# htrB Serine protease Do-like HtrB, Bacillus subtilis

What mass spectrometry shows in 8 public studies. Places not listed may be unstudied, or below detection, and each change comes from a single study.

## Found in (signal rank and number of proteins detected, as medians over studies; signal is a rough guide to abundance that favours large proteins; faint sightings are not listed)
- pellicle biofilm | rank 910 of 2500 (1 study)
- cultured cells | rank 930 of 1700 (5 studies, 510 to 1300)

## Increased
- cytosolic fraction of Bacillus subtilis 168 carrying pRAG3::isaA grown in LB medium; subtilin-induced IsaA production (2 h) vs non-induced: 2.2× (n=3)
- Bacillus subtilis strain 168 (KM0) cells grown in mineral salt medium; 75 g/L surfactin (10 min) vs untreated: 2.1× (n=3)
- Bacillus subtilis PY79 wild-type cells; 3% ethanol (60 min) vs untreated: 2.9× (n=3)
- Bacillus subtilis PY79 cells with clean deletion of rsbRA-rsbS and all other stressosome components; 3% ethanol (60 min) vs untreated, in stressosome deletion strain: 3.2× (n=3)
- Bacillus subtilis PY79 cells with stop codons in rsbRA and rsbS and deletion of other stressosome components; 3% ethanol (60 min) vs untreated, in rsbRA/rsbS stop-codon strain: 4.1× (n=3)
- Bacillus subtilis 168 cells grown in LB; transition phase vs late exponential phase, wild type: 1.7× (n=4)
- Bacillus subtilis 168 cells grown in LB; transition phase vs late exponential phase, ymcA deletion: 2.2× (n=4)
- Bacillus subtilis 168 cells grown in LB; transition phase vs late exponential phase, (p)ppGpp0 mutant: 2.2× (n=4)
- Bacillus subtilis 168 cells grown in LB; transition phase vs late exponential phase, (p)ppGpp0 ymcA double mutant: 1.9× (n=4); this study has 2 more such comparisons
- pellicle biofilm of Bacillus subtilis NCIB 3610; 20 h vs 8 h of biofilm growth: 2× (n=3)
- pellicle biofilm of Bacillus subtilis NCIB 3610; 32 h vs 8 h of biofilm growth: 2× (n=3)